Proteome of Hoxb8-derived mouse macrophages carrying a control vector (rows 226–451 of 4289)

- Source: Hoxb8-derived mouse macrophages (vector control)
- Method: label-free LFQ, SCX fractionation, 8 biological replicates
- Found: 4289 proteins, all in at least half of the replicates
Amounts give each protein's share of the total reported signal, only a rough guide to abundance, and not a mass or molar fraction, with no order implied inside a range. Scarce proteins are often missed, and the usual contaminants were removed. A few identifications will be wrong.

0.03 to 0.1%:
- Acat1 – Acetyl-CoA acetyltransferase, mitochondrial
- Aco2 – Aconitate hydratase, mitochondrial
- Add3 – Gamma-adducin
- Adh5 – Alcohol dehydrogenase class-3
- Akr1b1 – Aldo-keto reductase family 1 member B1
- Aldh9a1 – 4-trimethylaminobutyraldehyde dehydrogenase
- Anp32a – Acidic leucine-rich nuclear phosphoprotein 32 family member A
- Aprt – Adenine phosphoribosyltransferase
- Arf1 – ADP-ribosylation factor 1
- Arhgef7 – Rho guanine nucleotide exchange factor 7
- Atox1 – Copper transport protein ATOX1
- Atp1a1 – Sodium/potassium-transporting ATPase subunit alpha-1
- Atp2a2 – Sarcoplasmic/endoplasmic reticulum calcium ATPase 2
- Atp5me – ATP synthase F(0) complex subunit e, mitochondrial
- Atp5pd – ATP synthase peripheral stalk subunit d, mitochondrial
- Atp6v0d1 – V-type proton ATPase subunit d 1
- Atp6v1b2 – V-type proton ATPase subunit B, brain isoform
- Atp6v1c1 – V-type proton ATPase subunit C 1
- Atp6v1f – V-type proton ATPase subunit F
- C1qbp – Complement component 1 Q subcomponent-binding protein, mitochondrial
- Canx – Calnexin
- Capza2 – F-actin-capping protein subunit alpha-2
- Capzb – F-actin-capping protein subunit beta
- Cat – Catalase
- Cct2 – T-complex protein 1 subunit beta
- Cct4 – T-complex protein 1 subunit delta
- Cct5 – T-complex protein 1 subunit epsilon
- Cct6a – T-complex protein 1 subunit zeta
- Cct8 – T-complex protein 1 subunit theta
- Cd36 – Platelet glycoprotein 4
- Cd63 – CD63 antigen
- Cd68 – Macrosialin
- Cdc37 – Hsp90 co-chaperone Cdc37
- Ckb – Creatine kinase B-type
- Clic4 – Chloride intracellular channel protein 4
- Cox4i1 – Cytochrome c oxidase subunit 4 isoform 1, mitochondrial
- Cox5b – Cytochrome c oxidase subunit 5B, mitochondrial
- Cox6a1 – Cytochrome c oxidase subunit 6A1, mitochondrial
- Cox6b1 – Cytochrome c oxidase subunit 6B1
- Cox6c – Cytochrome c oxidase subunit 6C
- Cox7a2 – Cytochrome c oxidase subunit 7A2, mitochondrial
- Ctsa – Lysosomal protective protein
- Cyb5a – Cytochrome b5
- Cyb5r3 – NADH-cytochrome b5 reductase 3
- Cybb – NADPH oxidase 2
- Cycs – Cytochrome c, somatic
- Dbnl – Drebrin-like protein
- Ddost – Dolichyl-diphosphooligosaccharide--protein glycosyltransferase 48 kDa subunit
- Ddx39b – Spliceosome RNA helicase Ddx39b
- Ddx46 – Probable ATP-dependent RNA helicase DDX46
- Dld – Dihydrolipoyl dehydrogenase, mitochondrial
- Dnm2 – Dynamin-2
- Dstn – Destrin
- Dusp3 – Dual specificity protein phosphatase 3
- Dync1h1 – Cytoplasmic dynein 1 heavy chain 1
- Eef1b – Elongation factor 1-beta
- Eef1d – Elongation factor 1-delta
- Eef1g – Elongation factor 1-gamma
- Ehd4 – EH domain-containing protein 4
- Eif1 – Eukaryotic translation initiation factor 1
- Erh – Enhancer of rudimentary homolog
- Esd – S-formylglutathione hydrolase
- Etfa – Electron transfer flavoprotein subunit alpha, mitochondrial
- Fcer1g – High affinity immunoglobulin epsilon receptor subunit gamma
- Fermt3 – Fermitin family homolog 3
- Fkbp1a – Peptidyl-prolyl cis-trans isomerase FKBP1A
- G6pdx – Glucose-6-phosphate 1-dehydrogenase X
- Ganab – Neutral alpha-glucosidase AB
- Gla – Alpha-galactosidase A
- Glud1 – Glutamate dehydrogenase 1, mitochondrial
- Gmfg – Glia maturation factor gamma
- Gng2 – Guanine nucleotide-binding protein G(I)/G(S)/G(O) subunit gamma-2
- Gns – N-acetylglucosamine-6-sulfatase
- Grb2 – Growth factor receptor-bound protein 2
- Gyg1 – Glycogenin-1
- H2ac21 – Histone H2A type 2-B
- Hadh – Hydroxyacyl-coenzyme A dehydrogenase, mitochondrial
- Hcls1 – Hematopoietic lineage cell-specific protein
- Hexa – Beta-hexosaminidase subunit alpha
- Hexb – Beta-hexosaminidase subunit beta
- Hmgb1 – High mobility group protein B1
- Hmox1 – Heme oxygenase 1
- Hnrnpa0 – Heterogeneous nuclear ribonucleoprotein A0
- Hnrnpab – Heterogeneous nuclear ribonucleoprotein A/B
- Hnrnpc – Heterogeneous nuclear ribonucleoproteins C1/C2
- Hnrnpd – Heterogeneous nuclear ribonucleoprotein D0
- Hnrnpf – Heterogeneous nuclear ribonucleoprotein F
- Hnrnpm – Heterogeneous nuclear ribonucleoprotein M
- Hnrnpu – Heterogeneous nuclear ribonucleoprotein U
- Hpcal1 – Hippocalcin-like protein 1
- Hprt1 – Hypoxanthine-guanine phosphoribosyltransferase
- Hsp90aa1 – Heat shock protein HSP 90-alpha
- Hspa4 – Heat shock 70 kDa protein 4
- Hspa9 – Stress-70 protein, mitochondrial
- Idh1 – Isocitrate dehydrogenase [NADP] cytoplasmic
- Immt – MICOS complex subunit Mic60
- Itgam – Integrin alpha M
- Itgb5 – Integrin beta-5
- Kpnb1 – Importin subunit beta-1
- Lamtor3 – Ragulator complex protein LAMTOR3
- Lamtor5 – Ragulator complex protein LAMTOR5
- Lmna – Prelamin-A/C
- Lpxn – Leupaxin
- Lrp1 – Prolow-density lipoprotein receptor-related protein 1
- Lrpap1 – Alpha-2-macroglobulin receptor-associated protein
- Lrrc59 – Leucine-rich repeat-containing protein 59
- Macroh2a1 – Core histone macro-H2A.1
- Mif – Macrophage migration inhibitory factor
- Mpp1 – 55 kDa erythrocyte membrane protein
- Myl12b/Myl9 – Myosin regulatory light chain 12B
- Nap1l1 – Nucleosome assembly protein 1-like 1
- Nap1l4 – Nucleosome assembly protein 1-like 4
- Naxe – NAD(P)H-hydrate epimerase
- Nceh1 – Neutral cholesterol ester hydrolase 1
- Ndufa4 – Cytochrome c oxidase subunit NDUFA4
- Nedd8 – Ubiquitin-like protein NEDD8
- Nsf – Vesicle-fusing ATPase
- Ola1 – Obg-like ATPase 1
- Osbpl8 – Oxysterol-binding protein-related protein 8
- Ostf1 – Osteoclast-stimulating factor 1
- Oxct1 – Succinyl-CoA:3-ketoacid coenzyme A transferase 1, mitochondrial
- Pa2g4 – Proliferation-associated protein 2G4
- Pabpc1 – Polyadenylate-binding protein 1
- Pafah1b1 – Platelet-activating factor acetylhydrolase IB subunit beta
- Pcna – Proliferating cell nuclear antigen
- Pdcd6ip – Programmed cell death 6-interacting protein
- Pdxk – Pyridoxal kinase
- Pebp1 – Phosphatidylethanolamine-binding protein 1
- Pgls – 6-phosphogluconolactonase
- Picalm – Phosphatidylinositol-binding clathrin assembly protein
- Pik3cb – Phosphatidylinositol 4,5-bisphosphate 3-kinase catalytic subunit beta isoform
- Pikfyve – 1-phosphatidylinositol 3-phosphate 5-kinase
- Pitpna – Phosphatidylinositol transfer protein alpha isoform
- Pld4 – 5'-3' exonuclease PLD4
- Plec – Plectin
- Plek – Pleckstrin
- Por – NADPH--cytochrome P450 reductase
- Ppp2r1a – Serine/threonine-protein phosphatase 2A 65 kDa regulatory subunit A alpha isoform
- Prdx2 – Peroxiredoxin-2
- Prdx6 – Peroxiredoxin-6
- Psma7 – Proteasome subunit alpha type-7
- Psmb8 – Proteasome subunit beta type-8
- Psme1 – Proteasome activator complex subunit 1
- Ptbp1 – Polypyrimidine tract-binding protein 1
- Ptges3 – Prostaglandin E synthase 3
- Ptgr1 – Prostaglandin reductase 1
- Ptgr3 – Prostaglandin reductase-3
- Ptpn12 – Tyrosine-protein phosphatase non-receptor type 12
- Ptpn6 – Tyrosine-protein phosphatase non-receptor type 6
- Ptprc – Receptor-type tyrosine-protein phosphatase C
- Pycard – Apoptosis-associated speck-like protein containing a CARD
- Rab11b/Rab11a – Ras-related protein Rab-11B
- Rab14 – Ras-related protein Rab-14
- Rab2a – Ras-related protein Rab-2A
- Rab5c – Ras-related protein Rab-5C
- Rab8b – Ras-related protein Rab-8B
- Rac1/Rac3 – Ras-related C3 botulinum toxin substrate 1
- Rack1 – Small ribosomal subunit protein RACK1
- Ran – GTP-binding nuclear protein Ran
- Rap1a – Ras-related protein Rap-1A
- Rbm3 – RNA-binding protein 3
- Rnf123 – E3 ubiquitin-protein ligase RNF123
- Rpl10/Rpl10l – Large ribosomal subunit protein uL16
- Rpl10a – Large ribosomal subunit protein uL1
- Rpl13 – Large ribosomal subunit protein eL13
- Rpl13a – Large ribosomal subunit protein uL13
- Rpl15 – Large ribosomal subunit protein eL15
- Rpl18a – Large ribosomal subunit protein eL20
- Rpl19 – Large ribosomal subunit protein eL19
- Rpl21 – Large ribosomal subunit protein eL21
- Rpl23 – Large ribosomal subunit protein uL14
- Rpl30 – Large ribosomal subunit protein eL30
- Rpl32 – Large ribosomal subunit protein eL32
- Rpl35 – Large ribosomal subunit protein uL29
- Rpl36 – Large ribosomal subunit protein eL36
- Rpl38 – Large ribosomal subunit protein eL38
- Rpl5 – Large ribosomal subunit protein uL18
- Rpl6 – Large ribosomal subunit protein eL6
- Rpl8 – Large ribosomal subunit protein uL2
- Rpn1 – Dolichyl-diphosphooligosaccharide--protein glycosyltransferase subunit 1
- Rps10 – Small ribosomal subunit protein eS10
- Rps11 – Small ribosomal subunit protein uS17
- Rps12 – Small ribosomal subunit protein eS12
- Rps13 – Small ribosomal subunit protein uS15
- Rps14 – Small ribosomal subunit protein uS11
- Rps15 – Small ribosomal subunit protein uS19
- Rps15a – Small ribosomal subunit protein uS8
- Rps17 – Small ribosomal subunit protein eS17
- Rps18 – Small ribosomal subunit protein uS13
- Rps20 – Small ribosomal subunit protein uS10
- Rps23 – Small ribosomal subunit protein uS12
- Rps24 – Small ribosomal subunit protein eS24
- Rps26 – Small ribosomal subunit protein eS26
- Rps3a – Small ribosomal subunit protein eS1
- Rps9 – Small ribosomal subunit protein uS4
- Rpsa – Small ribosomal subunit protein uS2
- Rtn3 – Reticulon-3
- S100a13 – Protein S100-A13
- Scpep1 – Retinoid-inducible serine carboxypeptidase
- Sdf2l1 – Stromal cell-derived factor 2-like protein 1
- Septin2 – Septin-2
- Serpinb6b – NK13
- Sfpq – Splicing factor, proline- and glutamine-rich
- Sgpl1 – Sphingosine-1-phosphate lyase 1
- Sh3bgrl – Adapter Sh3bgrl
- Slc25a3 – Solute carrier family 25 member 3
- Slc25a4 – ADP/ATP translocase 1
- Snx2 – Sorting nexin-2
- Sod2 – Superoxide dismutase [Mn], mitochondrial
- St13 – Hsc70-interacting protein
- Stip1 – Stress-induced-phosphoprotein 1
- Stom – Stomatin
- Tmsb10 – Thymosin beta-10
- Tpm3-rs7 – Tropomyosin 3, related sequence 7
- Ttc7b – Tetratricopeptide repeat protein 7B
- Tufm – Elongation factor Tu, mitochondrial
- Ube2l3 – Ubiquitin-conjugating enzyme E2 L3
- Uqcrc1 – Cytochrome b-c1 complex subunit 1, mitochondrial
- Uqcrc2 – Cytochrome b-c1 complex subunit 2, mitochondrial
- Uqcrfs1 – Cytochrome b-c1 complex subunit Rieske, mitochondrial
- Vapb – Vesicle-associated membrane protein-associated protein B
- Vps35 – Vacuolar protein sorting-associated protein 35
- Vwa5a – von Willebrand factor A domain-containing protein 5A
- Ywhab – 14-3-3 protein beta/alpha
- Ywhaq – 14-3-3 protein theta
- Zw10 – Centromere/kinetochore protein zw10 homolog